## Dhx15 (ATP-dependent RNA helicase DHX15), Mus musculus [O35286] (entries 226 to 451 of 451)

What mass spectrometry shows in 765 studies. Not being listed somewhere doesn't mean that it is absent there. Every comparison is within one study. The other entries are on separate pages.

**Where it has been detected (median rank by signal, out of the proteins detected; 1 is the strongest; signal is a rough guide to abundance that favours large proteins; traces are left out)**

• mixed forebrain culture | rank 960 of 3300 (1 study)
• glomerulus | rank 1100 of 4100 (4 studies, 490 to 3100)
• dorsal root ganglion | rank 1500 of 7900 (3 studies, 760 to 1600)
• calvarial osteoblasts | rank 1200 of 4800 (1 study)
• cortico-hippocampal neurons | rank 1100 of 3800 (1 study)
• diaphragm | rank 1300 of 6100 (1 study)
• hippocampal CA pyramidal cell layer | rank 1100 of 3800 (1 study)
• skeletal muscle endothelial cells | rank 490 of 810 (1 study)
• midbrain | rank 1200 of 5100 (1 study)
• Hepa 1-6 cells | rank 1400 of 6100 (2 studies, 880 to 1900)
• bone marrow-derived dendritic cells (Mus musculus with Murine coronavirus) | rank 890 of 2600 (1 study)
• colon crypt stem cells | rank 720 of 1600 (1 study)
• bone marrow-derived dendritic cells | rank 970 of 2900 (2 studies, 970 to 980)
• astrocytes | rank 1500 of 6800 (2 studies, 1000 to 2000)
• kidney abscess (Mus musculus with Staphylococcus aureus) | rank 840 of 2100 (1 study)
• C2C12 myotubes | rank 1100 of 3800 (3 studies, 1100 to 2000)
• hippocampal neurons | rank 1600 of 7300 (2 studies, 1400 to 1700)
• colon enterocytes | rank 720 of 1500 (1 study)
• liver-recruited macrophages | rank 1300 of 4600 (1 study)
• trachea | rank 660 of 1300 (1 study)
• heart left ventricle | rank 1300 of 4600 (4 studies, 1000 to 2300)
• gonadal white adipocytes | rank 1700 of 7600 (1 study)
• skin | rank 1000 of 2600 (4 studies, 650 to 1500)
• hepatocytes | rank 1200 of 3900 (5 studies, 540 to 2300)
• hepatocellular carcinoma tumor | rank 640 of 1100 (1 study)
• monocytic MDSCs | rank 840 of 1900 (1 study)
• brain | rank 1400 of 5000 (43 studies, middle half 1000 to 1600)
• Hoxb8-derived macrophages | rank 1400 of 5100 (2 studies, 1100 to 1800)
• colon absorptive progenitor cells | rank 800 of 1600 (1 study)
• 3T3-L1 adipocytes | rank 1100 of 3000 (1 study)
• liver | rank 1400 of 4800 (83 studies, middle half 1200 to 1800)
• olfactory bulb | rank 1200 of 3600 (3 studies, 900 to 1400)
• cortex | rank 1300 of 4200 (1 study)
• intestine | rank 1600 of 6000 (4 studies, 1300 to 2200)
• colon secretory progenitor cells | rank 710 of 1100 (1 study)
• right atrium | rank 1600 of 5500 (2 studies, 1500 to 1600)
• muscle | rank 1300 of 3500 (2 studies, 870 to 1700)
• ileum (Mus musculus with Schistosoma mansoni) | rank 710 of 1100 (1 study)
• aorta | rank 1400 of 4000 (4 studies, 1300 to 2000)
• epididymal white adipose tissue | rank 1600 of 5500 (4 studies, 1200 to 2500)
• suprachiasmatic nucleus | rank 860 of 1500 (1 study)
• nucleus accumbens | rank 1600 of 5400 (1 study)
• left atrium | rank 1600 of 5300 (2 studies)
• visceral adipose tissue | rank 1800 of 6300 (2 studies)
• brainstem | rank 1600 of 5000 (2 studies, 1200 to 2000)
• subcutaneous adipose tissue | rank 1800 of 6200 (2 studies, 1700 to 1800)
• brown adipose tissue | rank 1500 of 4500 (10 studies, middle half 1000 to 1900)
• cerebral cortex | rank 1600 of 5000 (13 studies, middle half 1100 to 2000)
• saliva | rank 1200 of 2700 (1 study)
• oocytes | rank 1400 of 3600 (4 studies, 260 to 2000)
• adipose tissue | rank 1900 of 6500 (1 study)
• hippocampal slice culture | rank 980 of 1800 (1 study)
• gonadal adipose tissue | rank 1900 of 6400 (1 study)
• hypothalamus | rank 1800 of 6000 (7 studies, 1400 to 2700)
• kidney (Mus musculus with Mouse kidney parvovirus) | rank 1100 of 2100 (1 study)
• cardiomyocytes | rank 1800 of 5800 (2 studies, 1800 to 1900)
• 8-cell embryo | rank 1500 of 3900 (2 studies, 1300 to 1800)
• dentate gyrus | rank 1500 of 3800 (2 studies, 1400 to 1700)
• ear dermis | rank 1100 of 2000 (1 study)
• sciatic nerve | rank 2000 of 6400 (5 studies, 880 to 2900)
• circle of Willis | rank 1600 of 4000 (1 study)
• hippocampus | rank 1700 of 4400 (36 studies, middle half 1400 to 2100)
• striatum | rank 1900 of 5700 (7 studies, 1100 to 2700)
• cultured hippocampal neurons | rank 1700 of 4400 (1 study)
• pulmonary artery smooth muscle cells | rank 1200 of 2200 (1 study)
• corpus callosum | rank 1900 of 5100 (2 studies, 1100 to 2600)
• oocytes and preimplantation embryos | rank 1300 of 2600 (1 study)
• tibialis anterior muscle | rank 1400 of 3000 (1 study)
• morula | rank 1300 of 2400 (4 studies, 700 to 1700)
• lacrimal gland | rank 1000 of 1500 (1 study)
• back skin dermis | rank 1200 of 1900 (1 study)
• reticulocytes | rank 1200 of 1900 (1 study)
• spinal cord | rank 2000 of 5300 (2 studies, 1300 to 2700)
• kidney tubules | rank 2100 of 6100 (2 studies)
• kidney cortex | rank 1200 of 1800 (1 study)
• left ventricle | rank 1900 of 4900 (4 studies, 1900 to 2700)
• skeletal muscle | rank 1700 of 3800 (8 studies, middle half 1400 to 2100)
• intestinal crypts | rank 1700 of 3800 (2 studies, 670 to 2800)
• right ventricle | rank 2000 of 4900 (3 studies, 1800 to 2500)
• heart | rank 1900 of 4600 (21 studies, middle half 1500 to 2500)
• subcutaneous white adipose tissue | rank 2200 of 6100 (3 studies, 1900 to 2200)
• synovial fluid | rank 1300 of 2000 (1 study)
• quadriceps muscle | rank 2000 of 4700 (2 studies, 1800 to 2100)
• full-grown oocytes | rank 1800 of 3800 (2 studies, 1200 to 2300)
• ventral tegmental area | rank 1600 of 3200 (1 study)
• frontal cortex | rank 2100 of 5400 (2 studies, 1900 to 2300)
• sperm | rank 2000 of 4600 (2 studies, 1000 to 2900)
• primary hepatocytes | rank 2100 of 4900 (2 studies, 1700 to 2400)
• bone marrow-derived macrophages (Mus musculus with Mycobacterium avium) | rank 1400 of 2100 (1 study)
• late 2-cell embryo | rank 2300 of 5200 (2 studies, 2100 to 2600)
• prostate | rank 1800 of 3100 (2 studies, 1700 to 1900)
• tendon | rank 2000 of 3600 (1 study)
• lens fiber cells | rank 1600 of 2300 (1 study)
• medial prefrontal cortex | rank 1700 of 2400 (1 study)
• MII oocytes | rank 2600 of 5200 (2 studies, 2400 to 2700)
• late 1-cell embryo | rank 2600 of 5200 (2 studies, 2400 to 2700)
• soleus muscle | rank 2600 of 5100 (2 studies, 2400 to 2700)
• gastrocnemius muscle | rank 2500 of 4700 (2 studies, 2200 to 2900)

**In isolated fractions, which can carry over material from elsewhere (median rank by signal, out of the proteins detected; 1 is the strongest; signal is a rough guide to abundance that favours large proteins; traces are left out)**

• B16-F10 cells, protein aggregates | rank 3 of 1400 (1 study)
• embryonic fibroblasts, chromatin gradient fraction 2 | rank 40 of 1900 (1 study)
• pluripotent stem cells, chromatin | rank 76 of 5600 (1 study)
• 3T3-J2 fibroblasts, culture medium | rank 54 of 1100 (1 study)
• early differentiated embryonic stem cells, chromatin | rank 110 of 4200 (1 study)
• liver, pericentric heterochromatin | rank 88 of 2100 (1 study)
• epiblast stem cells, chromatin | rank 120 of 4000 (1 study)
• splenic dendritic cells, plasma membrane | rank 83 of 1400 (1 study)
• brain, pericentric heterochromatin | rank 130 of 2800 (1 study)
• liver, extracellular matrix | rank 130 of 2800 (1 study)
• embryonic stem cells, nuclear extract | rank 150 of 3200 (2 studies, 100 to 200)
• embryonic stem cells, chromatin | rank 160 of 3400 (6 studies, 76 to 200)
• forebrain excitatory neurons, nucleus | rank 130 of 2100 (1 study)
• liver, nucleus | rank 160 of 2800 (1 study)
• pancreas, soluble fraction | rank 210 of 4000 (1 study)
• MH-S cells, extracellular vesicles | rank 210 of 4300 (1 study)
• brain, nucleus | rank 190 of 3100 (1 study)
• retina outer nuclear layer, outer nuclear layer | rank 190 of 3200 (1 study)
• induced regulatory T cells, cell surface | rank 220 of 2400 (1 study)
• brain endothelial cells, extracellular vesicles | rank 330 of 4900 (1 study)
• leptotene/zygotene spermatocytes, chromatin | rank 200 of 1700 (1 study)
• testis, 80S ribosomes | rank 180 of 1300 (1 study)
• embryonic stem cells, nucleus | rank 340 of 4200 (3 studies, 280 to 440)
• Neuro-2a cells, insoluble fraction | rank 160 of 800 (1 study)
• bone marrow, cytoplasm | rank 510 of 7300 (1 study)
• mesothelial cells, membranes | rank 480 of 6000 (1 study)
• pachytene/diplotene/diakinesis spermatocytes, chromatin | rank 300 of 2000 (1 study)
• SCLC cells, extracellular vesicles | rank 320 of 2300 (1 study)
• hepatic stellate cells, membranes | rank 470 of 3900 (1 study)
• C2C12 cells, nucleus | rank 580 of 5800 (1 study)
• primary myoblasts, cytoplasm | rank 490 of 3800 (1 study)
• cancer-associated fibroblasts, culture medium | rank 460 of 3400 (1 study)
• mesothelial cells, cytosol | rank 520 of 4200 (1 study)
• embryonic stem cells, cytosol | rank 460 of 3300 (1 study)
• stem cells, chromatin | rank 540 of 4300 (1 study)
• retina, membranes | rank 560 of 4200 (1 study)
• dermal microvascular endothelial cells, extracellular vesicles | rank 510 of 3300 (1 study)
• splenic dendritic cells, intracellular compartment | rank 360 of 1500 (1 study)
• cerebral cortex, cytosol | rank 840 of 8200 (1 study)
• pancreatic cancer cells, culture medium | rank 500 of 2800 (1 study)
• frontal cortex, synaptosomes | rank 520 of 3000 (1 study)
• liver, post-nuclear supernatant | rank 580 of 3800 (1 study)
• small intestinal epithelial cells, membranes | rank 760 of 6400 (1 study)
• bone marrow neutrophils, neutrophil extracellular traps | rank 670 of 4600 (1 study)
• intestinal organoids, mitochondria | rank 520 of 2700 (1 study)
• embryonic stem cells, mitotic chromosomes | rank 570 of 3100 (1 study)
• brain microvessels, microvascular fragments | rank 1000 of 9100 (1 study)
• spinal cord, insoluble fraction | rank 650 of 3800 (1 study)
• MC38 cells, culture medium | rank 440 of 1800 (1 study)
• liver, membranes | rank 420 of 1600 (1 study)
• hippocampus, cytosol | rank 960 of 7800 (1 study)
• J774 macrophages, light membranes | rank 620 of 3100 (1 study)
• bone marrow, membranes | rank 1100 of 8500 (1 study)
• small intestinal epithelial cells, cytosol | rank 810 of 4900 (1 study)
• retina photoreceptor segments, photoreceptor segments | rank 640 of 3000 (1 study)
• GT1-7 cells, mitochondria | rank 740 of 3400 (1 study)
• T-cell blasts, exosomes | rank 750 of 3500 (1 study)
• iKras PDAC cells, OOPS organic phase | rank 680 of 2800 (1 study)
• bone marrow neutrophils, neutrophil extracellular traps (Mus musculus with SFTS virus) | rank 840 of 4200 (1 study)
• GT1-7 cells, light organelle pellet | rank 770 of 3500 (1 study)
• cortical cultures, culture medium | rank 660 of 2500 (1 study)
• iKras PDAC cells, RNA-bound proteins (OOPS interface) | rank 620 of 2200 (1 study)
• hepatic stellate cells, cytosol | rank 790 of 3100 (1 study)
• cortical cultures, culture medium (Mus musculus with Human alphaherpesvirus 1) | rank 740 of 2600 (1 study)
• C2C12 cells, cytoplasm | rank 1200 of 6900 (1 study)
• RAW264.7 cells, phagosomes | rank 770 of 2800 (1 study)
• embryonic fibroblasts, membranes | rank 930 of 3700 (1 study)
• liver, cytoplasm | rank 1300 of 6600 (1 study)
• lung, nuclear extract | rank 1500 of 7400 (1 study)
• liver, nuclear extract | rank 1400 of 6500 (1 study)
• cerebral cortex, synaptoneurosomes | rank 1700 of 8600 (1 study)
• brown adipose tissue, mitochondria | rank 1200 of 4300 (1 study)
• cortical neuron soma, soma | rank 1400 of 5800 (1 study)
• heart left ventricle, soluble fraction | rank 1500 of 5500 (1 study)
• heart, membranes | rank 1500 of 4900 (1 study)
• kidney, nuclear extract | rank 2000 of 7200 (1 study)

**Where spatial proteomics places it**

• nucleus | liver, RAW264.7 cells
• nucleus, non-chromatin | E14TG2a cells

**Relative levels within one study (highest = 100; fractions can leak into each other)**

• blastocyst 100, morula 30, 4-cell embryo 6
• thymus 100, spleen 63, lung 6
• blastocyst 100, morula 56, 8-cell embryo 46, 4-cell embryo 28, down to late 1-cell embryo 25
• microglia 100, cultured microglia 41, BV-2 cells 37
• bone marrow 100, spleen 81, small intestine 73, large intestine 60, down to heart 25
• paw skin 100, dorsal root ganglion 74, sciatic nerve 58, dorsal spinal cord 45
• fractions of neural stem cells: nucleus 100, cytosol 50, whole 37
• cerebellum 100, olfactory bulb 79, striatum 54, septum 54, down to tectum 48
• fractions of 4T1 cells: small extracellular vesicles 100, large extracellular vesicles 83, 2800 g pellet 46, blebbisomes 42, down to motile vesicles 6

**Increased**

• low-quality vs standard-quality feeder layer, medium at 16 h [conditioned medium of lethally irradiated mouse 3T3-J2 fibroblast feeder cells]: 1.9-fold (n=3)
• 8-cell embryo vs 4-cell embryo [mouse oocytes and preimplantation embryos]: 1.6-fold (n=3)
• trametinib plus nintedanib (3 days) vs untreated [secreted proteins in concentrated culture supernatant of mouse 9091 pancreatic cancer cells]: 1.8-fold (n=3)
• blastocyst vs full-grown oocyte [blastocysts from C57BL/6J female x PWK/PhJ male mice, cultured in vitro from 8-cell embryos vs full-grown oocytes of C57BL/6J female mice]: 20-fold (n=2)
• ZNG1 mutant vs wild type, both with Beng50 [cultured mouse cells with mutant ZNG1 vs cultured mouse cells with wild-type ZNG1]: 1.6-fold (n=4)
• 4 weeks high-fat diet then 4 weeks chow vs 8 weeks regular chow [epididymal visceral white adipose tissue of mice]: 2.4-fold (n=5)
• unilateral ureteral obstruction vs sham operation [kidney of adult mice]: 3.5-fold (n=5)
• osmotic stress (sucrose 450 mosm/L, 24 h) vs control medium, both mock transfected [mouse embryonic fibroblast (MEF) cells]: 1.7-fold (n=5)
• osmotic stress (sucrose 450 mosm/L, 24 h) vs control medium, both Bpgm knockdown [mouse embryonic fibroblast (MEF) cells]: 1.8-fold (n=5)
• 4F mini-oocytes (day 21) vs in vivo fully grown oocytes [oocyte-like cells (mini-oocytes) induced in culture from mouse embryonic stem cells vs fully grown oocytes collected from ovaries of mice]: 2-fold (n=3)
• 8F mini-oocytes (day 21) vs in vivo fully grown oocytes [oocyte-like cells (mini-oocytes) induced in culture from mouse embryonic stem cells vs fully grown oocytes collected from ovaries of mice]: 1.7-fold (n=3)
• Mycobacterium abscessus infection vs uninfected [microvesicles isolated from culture medium of mouse RAW 264.7 macrophages]: 1.5-fold (n=3)
• old vs young [back skin of mice]: 1.4-fold (n=4)
• corneal abrasion (18 h) vs basal, in Pax6+/+ mice [tears of adult female mice]: 1.7-fold (n=5)

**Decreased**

• 4 weeks vs 1 week of age [brain of C57BL/6J mice]: 1.7-fold (n=9)
• high-fat diet-induced obesity vs chow-fed control [inguinal white adipose tissue of adult male C57BL/6J mice]: 2.1-fold (n=5)
• 4 weeks vs 1 week of age [kidney of C57BL/6J mice]: 1.6-fold (n=10)
• IL-4 vs untreated [cultured primary mouse mast cells]: 1.7-fold (n=4)
• IgE and IL-4 vs untreated [cultured primary mouse mast cells]: 1.7-fold (n=4)
• postnatal day 15 vs day 10 [oocytes isolated from mouse ovaries]: 2.1-fold (n=6)
• beta-cell Atg7 knockout vs littermate control [islets of Langerhans from young adult mice]: 1.4-fold (n=3)
• ERK inhibitor (24 h) vs DMSO [primary myoblasts isolated from mouse gastrocnemius muscle and expanded in culture]: 1.5-fold (n=3)
• LPS (24 h) vs untreated [serum-free culture medium (secretome) of mouse RAW 264.7 macrophage cells]: 21-fold (n=3)

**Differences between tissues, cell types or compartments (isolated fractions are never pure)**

• MoVes vs small EVs [extracellular vesicles from mouse 4T1 breast cancer cells]: 14-fold lower (n=3)
• MoVes vs large EVs [extracellular vesicles from mouse 4T1 breast cancer cells]: 15-fold lower (n=3)
• brain capillary fraction vs whole brain lysate [Mus musculus]: 1.6-fold higher (n=4)
• isolated brain endothelial cells vs full brain tissue [Mus musculus]: 2.7-fold higher (n=4)
• cerebellum vs frontal cortex [Mus musculus]: 1.9-fold higher (n=8)
• dentate gyrus granule cells vs CA pyramidal cells [Mus musculus]: 2-fold higher (n=2)
• dorsal spinal cord vs dorsal root ganglia [Mus musculus]: 1.6-fold lower (n=6)
• villi vs crypts, both pair-fed [Mus musculus]: 2-fold lower (n=7)
• kidney vs brain [Mus musculus]: 1.3-fold higher (n=2)
• liver vs brain [Mus musculus]: 1.5-fold higher (n=2)
• lung vs kidney [Mus musculus]: quantified only in lung (n=3)
• nucleus vs whole cell input [mouse neural stem cells]: 2.7-fold higher (n=4)
• nucleus vs cytosol [mouse neural stem cells]: 2-fold higher (n=4)
• outer nuclear layer vs photoreceptor segments, in control mice [Mus musculus]: 4-fold higher (n=6)
• TIS vs parental cell lysate [Mus musculus T-cell blasts]: 10-fold lower (n=3)
• exosomes vs parental cell lysate [Mus musculus T-cell blasts]: 18-fold lower (n=3)
• TIS vs parental cell lysate [Mus musculus T-cell blasts]: 4.8-fold lower (n=3)
• exosomes vs parental cell lysate [Mus musculus T-cell blasts]: 2.4-fold lower (n=3)